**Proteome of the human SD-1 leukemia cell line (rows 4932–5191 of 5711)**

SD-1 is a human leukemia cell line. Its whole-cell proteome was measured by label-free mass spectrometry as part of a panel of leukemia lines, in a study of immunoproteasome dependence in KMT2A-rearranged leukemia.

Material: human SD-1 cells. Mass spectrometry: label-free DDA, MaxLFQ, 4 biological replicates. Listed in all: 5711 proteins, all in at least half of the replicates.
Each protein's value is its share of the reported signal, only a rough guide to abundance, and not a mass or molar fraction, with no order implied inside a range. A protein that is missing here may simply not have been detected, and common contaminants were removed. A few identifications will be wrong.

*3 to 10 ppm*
gene_name,name
AAMDC,Mth938 domain-containing protein
ABHD16A,Phosphatidylserine lipase ABHD16A
ABL1,Tyrosine-protein kinase ABL1
ACAD10,Acyl-CoA dehydrogenase family member 10
ACSS2,"Acetyl-coenzyme A synthetase, cytoplasmic"
ADAP1,Arf-GAP with dual PH domain-containing protein 1
AGAP3,"Arf-GAP with GTPase, ANK repeat and PH domain-containing protein 3"
AIDA,"Axin interactor, dorsalization-associated protein"
AKNA,Microtubule organization protein AKNA
ALG11,"GDP-Man:Man(3)GlcNAc(2)-PP-Dol alpha-1,2-mannosyltransferase"
ALG8,"Dolichyl pyrophosphate Glc1Man9GlcNAc2 alpha-1,3-glucosyltransferase"
ANKRD27,Ankyrin repeat domain-containing protein 27
ANKRD54,Ankyrin repeat domain-containing protein 54
ANLN,Anillin
APOBR,Apolipoprotein B receptor
ARHGAP27,Rho GTPase-activating protein 27
ARHGAP5,Rho GTPase-activating protein 5
ARHGEF12,Rho guanine nucleotide exchange factor 12
ARL14EP,ARL14 effector protein
ARNT,Aryl hydrocarbon receptor nuclear translocator
ASAP1,"Arf-GAP with SH3 domain, ANK repeat and PH domain-containing protein 1"
ATG16L1,Autophagy-related protein 16-1
ATG9A,Autophagy-related protein 9A
ATR,Serine/threonine-protein kinase ATR
ATXN3,Ataxin-3
BAK1,Bcl-2 homologous antagonist/killer
BCL2,Apoptosis regulator Bcl-2
BCL2L1,Bcl-2-like protein 1
BCL2L12,Bcl-2-like protein 12
BIN1,Myc box-dependent-interacting protein 1
BOLA1,BolA-like protein 1
C19orf47,Uncharacterized protein C19orf47
C3orf38,Uncharacterized protein C3orf38
CAMKK2,Calcium/calmodulin-dependent protein kinase kinase 2
CARD11,Caspase recruitment domain-containing protein 11
CARD19,Caspase recruitment domain-containing protein 19
CARD8,Caspase recruitment domain-containing protein 8
CASK,Peripheral plasma membrane protein CASK
CAVIN1,Caveolae-associated protein 1
CCNL1,Cyclin-L1
CCNY,Cyclin-Y
CDC37L1,Hsp90 co-chaperone Cdc37-like 1
CDCA3,Cell division cycle-associated protein 3
CDK5RAP2,CDK5 regulatory subunit-associated protein 2
CDKN2C,Cyclin-dependent kinase 4 inhibitor C
CEP135,Centrosomal protein of 135 kDa
CEP97,Centrosomal protein of 97 kDa
CHST12,Carbohydrate sulfotransferase 12
CIR1,Corepressor interacting with RBPJ 1
CLCN7,H(+)/Cl(-) exchange transporter 7
CLEC3B,Tetranectin
CLN5,Bis(monoacylglycero)phosphate synthase CLN5
CNOT6L,CCR4-NOT transcription complex subunit 6-like
COG8,Conserved oligomeric Golgi complex subunit 8
COMTD1,Catechol O-methyltransferase domain-containing protein 1
COQ3,"Ubiquinone biosynthesis O-methyltransferase, mitochondrial"
COX19,Cytochrome c oxidase assembly protein COX19
CRCP,DNA-directed RNA polymerase III subunit RPC9
CSRP3,Cysteine and glycine-rich protein 3
CTH,Cystathionine gamma-lyase
CYBB,NADPH oxidase 2
CYP2S1,Cytochrome P450 2S1
DAGLB,Diacylglycerol lipase-beta
DCAF11,DDB1- and CUL4-associated factor 11
DDX19B,ATP-dependent RNA helicase DDX19B
DECR2,"Peroxisomal 2,4-dienoyl-CoA reductase [(3E)-enoyl-CoA-producing]"
DENND4B,DENN domain-containing protein 4B
DHDDS,Dehydrodolichyl diphosphate synthase complex subunit DHDDS
DHTKD1,2-oxoadipate dehydrogenase complex component E1
DIAPH3,Protein diaphanous homolog 3
DIPK2A,Divergent protein kinase domain 2A
DIS3L,DIS3-like exonuclease 1
DUSP22,Dual specificity protein phosphatase 22
EAF1,ELL-associated factor 1
EHBP1,EH domain-binding protein 1
ELMOD2,ELMO domain-containing protein 2
EMB,Embigin
EMC10,ER membrane protein complex subunit 10
ENPP4,Bis(5'-adenosyl)-triphosphatase ENPP4
EPHX1,Epoxide hydrolase 1
ERG28,Ergosterol biosynthetic protein 28 homolog
ERLIN1,Erlin-1
EXD2,Exonuclease 3'-5' domain-containing protein 2
FAAH,Fatty-acid amide hydrolase 1
FAM111A,Serine protease FAM111A
FAM120B,Constitutive coactivator of peroxisome proliferator-activated receptor gamma
FAM98C,Protein FAM98C
FBXW11,F-box/WD repeat-containing protein 11
FHL3,Four and a half LIM domains protein 3
FLVCR1,Choline/ethanolamine transporter FLVCR1
FPGS,"Folylpolyglutamate synthase, mitochondrial"
FXYD2,Sodium/potassium-transporting ATPase subunit gamma
GLT8D1,Glycosyltransferase 8 domain-containing protein 1
GPR15,G-protein coupled receptor 15
GRB10,Growth factor receptor-bound protein 10
GTPBP3,"5-taurinomethyluridine-[tRNA] synthase subunit GTPB3, mitochondrial"
GTPBP6,Putative GTP-binding protein 6
HELZ,Probable helicase with zinc finger domain
HMGXB4,HMG domain-containing protein 4
HOMER1,Homer protein homolog 1
HUS1,Checkpoint protein HUS1
IER3IP1,Immediate early response 3-interacting protein 1
IFIH1,Interferon-induced helicase C domain-containing protein 1
ING5,Inhibitor of growth protein 5
INPP4A,Inositol polyphosphate-4-phosphatase type I A
IQSEC1,IQ motif and SEC7 domain-containing protein 1
IRF9,Interferon regulatory factor 9
ITPRIP,"Inositol 1,4,5-trisphosphate receptor-interacting protein"
JMJD1C,Probable JmjC domain-containing histone demethylation protein 2C
KANSL3,KAT8 regulatory NSL complex subunit 3
KCNN4,Intermediate conductance calcium-activated potassium channel protein 4
KDM5A,Lysine-specific demethylase 5A
KDM6A/UTY,Lysine-specific demethylase 6A
KIAA0319L,Dyslexia-associated protein KIAA0319-like protein
KIDINS220,Kinase D-interacting substrate of 220 kDa
KIF18B,Kinesin-like protein KIF18B
KIF3A,Kinesin-like protein KIF3A
KLF16,Krueppel-like factor 16
KRTCAP2,Dolichyl-diphosphooligosaccharide--protein glycosyltransferase subunit KCP2
LDLR,Low-density lipoprotein receptor
LENG8,Leukocyte receptor cluster member 8
LMCD1,LIM and cysteine-rich domains protein 1
MACO1,Macoilin
MAGEA1,Melanoma-associated antigen 1
MAP1LC3B/MAP1LC3B2,Microtubule-associated protein 1 light chain 3 beta
MAP3K4,Mitogen-activated protein kinase kinase kinase 4
MAP4K5,Mitogen-activated protein kinase kinase kinase kinase 5
MCEE,"Methylmalonyl-CoA epimerase, mitochondrial"
MED12,Mediator of RNA polymerase II transcription subunit 12
MED25,Mediator of RNA polymerase II transcription subunit 25
MED9,Mediator of RNA polymerase II transcription subunit 9
MGRN1,E3 ubiquitin-protein ligase MGRN1
Mgu,Uroporphyrinogen-III synthase
MIB1,E3 ubiquitin-protein ligase MIB1
MINPP1,Multiple inositol polyphosphate phosphatase 1
MIS18A,Protein Mis18-alpha
MIS18BP1,Mis18-binding protein 1
MLF2,Myeloid leukemia factor 2
MORC3,MORC family CW-type zinc finger protein 3
MPC2,Mitochondrial pyruvate carrier 2
MTERF3,"Transcription termination factor 3, mitochondrial"
MTMR1,Phosphatidylinositol-3-phosphate phosphatase MTMR1
MTMR3,"Phosphatidylinositol-3,5-bisphosphate 3-phosphatase MTMR3"
MTMR9,Myotubularin-related protein 9
N4BP1,NEDD4-binding protein 1
NAA16,"N-alpha-acetyltransferase 16, NatA auxiliary subunit"
NAA30,N-alpha-acetyltransferase 30
NAF1,H/ACA ribonucleoprotein complex non-core subunit NAF1
NAPRT,Nicotinate phosphoribosyltransferase
NAT14,Probable N-acetyltransferase 14
NCOA2,Nuclear receptor coactivator 2
NHEJ1,Non-homologous end-joining factor 1
NIBAN3,Protein Niban 3
NISCH,Nischarin
NKIRAS2,NF-kappa-B inhibitor-interacting Ras-like protein 2
NRCAM,Neuronal cell adhesion molecule
NSL1,Kinetochore-associated protein NSL1 homolog
NUDT18,8-oxo-dGDP phosphatase NUDT18
ODF2,Outer dense fiber protein 2
OTUD7B,OTU domain-containing protein 7B
PAK4,Serine/threonine-protein kinase PAK 4
PAPOLG,Poly(A) polymerase gamma
PEX16,Peroxisomal membrane protein PEX16
PEX5,Peroxisomal targeting signal 1 receptor
PGPEP1,Pyroglutamyl-peptidase 1
PHF23,PHD finger protein 23
PHKA2,"Phosphorylase b kinase regulatory subunit alpha, liver isoform"
PLEKHO1,Pleckstrin homology domain-containing family O member 1
POF1B,Protein POF1B
POLG2,DNA polymerase subunit gamma-2
POU2F2,"POU domain, class 2, transcription factor 2"
PPP3CC,Serine/threonine-protein phosphatase 2B catalytic subunit gamma isoform
PRKRIP1,PRKR-interacting protein 1
PRR12,Proline-rich protein 12
PRUNE1,Exopolyphosphatase PRUNE1
PSMC3IP,Homologous-pairing protein 2 homolog
PTEN,"Phosphatidylinositol 3,4,5-trisphosphate 3-phosphatase and dual-specificity protein phosphatase PTEN"
PTTG1,Securin
PUS10,tRNA pseudouridine synthase Pus10
RAB29,Ras-related protein Rab-7L1
RAD17,Cell cycle checkpoint protein RAD17
RAD54L2,Helicase ARIP4
RALGAPB,Ral GTPase-activating protein subunit beta
RANBP6,Ran-binding protein 6
RINL,Ras and Rab interactor-like protein
SASS6,Spindle assembly abnormal protein 6 homolog
SDHAF2,"Succinate dehydrogenase assembly factor 2, mitochondrial"
SELENOT,Thioredoxin reductase-like selenoprotein T
SENP7,Sentrin-specific protease 7
SEPTIN10,Septin-10
SHPRH,E3 ubiquitin-protein ligase SHPRH
SIAE,Sialate O-acetylesterase
SIKE1,Suppressor of IKBKE 1
SIRT1,NAD-dependent protein deacetylase sirtuin-1
SIRT5,"NAD-dependent protein deacylase sirtuin-5, mitochondrial"
SLC15A4,Solute carrier family 15 member 4
SLC19A1,Reduced folate transporter
SLC25A40,Mitochondrial glutathione transporter SLC25A40
SLC35F2,Solute carrier family 35 member F2
SLFN13,Schlafen family member 13
SMG9,Nonsense-mediated mRNA decay factor SMG9
SPNS1,Protein spinster homolog 1
SPR,Sepiapterin reductase
SREK1IP1,Protein SREK1IP1
SS18,Protein SSXT
ST7,Suppressor of tumorigenicity 7 protein
STK17A,Serine/threonine-protein kinase 17A
STX10,Syntaxin-10
STX11,Syntaxin-11
SURF1,Surfeit locus protein 1
SURF2,Surfeit locus protein 2
TADA3,Transcriptional adapter 3
TAF12,Transcription initiation factor TFIID subunit 12
TANGO6,Transport and Golgi organization protein 6 homolog
TAX1BP1,Tax1-binding protein 1
TBC1D10A,TBC1 domain family member 10A
TBP/TBPL2,TATA-box-binding protein
TCF12,Transcription factor 12
TENT4B,Terminal nucleotidyltransferase 4B
TFEB,Transcription factor EB
THEM6,Protein THEM6
TLR9,Toll-like receptor 9
TMEM160,Transmembrane protein 160
TMEM259,Membralin
TMEM38B,Trimeric intracellular cation channel type B
TMEM87B,Transmembrane protein 87B
TMEM9B,Transmembrane protein 9B
TMT1A,Thiol S-methyltransferase TMT1A
TNFSF4,Tumor necrosis factor ligand superfamily member 4
TNRC6B,Trinucleotide repeat-containing gene 6B protein
TPM1,Tropomyosin alpha-1 chain
TRAF6,TNF receptor-associated factor 6
TRAPPC10,Trafficking protein particle complex subunit 10
TRAPPC2L,Trafficking protein particle complex subunit 2-like protein
TRIM27,Zinc finger protein RFP
TRIM59,Tripartite motif-containing protein 59
TTC19,"Tetratricopeptide repeat protein 19, mitochondrial"
TTYH3,Protein tweety homolog 3
TYW1/TYW1B,S-adenosyl-L-methionine-dependent tRNA 4-demethylwyosine synthase TYW1
UBL7,Ubiquitin-like protein 7
USP1,Ubiquitin carboxyl-terminal hydrolase 1
USP28,Ubiquitin carboxyl-terminal hydrolase 28
UTRN,Utrophin
VGLL4,Transcription cofactor vestigial-like protein 4
VPS26C,Vacuolar protein sorting-associated protein 26C
VPS39,Vam6/Vps39-like protein
VPS41,Vacuolar protein sorting-associated protein 41 homolog
WASHC3,WASH complex subunit 3
WDCP,WD repeat and coiled-coil-containing protein
WDR83,WD repeat domain-containing protein 83
WEE1,Wee1-like protein kinase
YJU2,Splicing factor YJU2
YRDC,Threonylcarbamoyl-AMP synthase
ZCCHC17,Zinc finger CCHC domain-containing protein 17
ZDHHC5,Palmitoyltransferase ZDHHC5
ZNF217,Zinc finger protein 217
ZNF24,Zinc finger protein 24
ZNF318,Zinc finger protein 318
ZNF512B,Zinc finger protein 512B
ZNF609,Zinc finger protein 609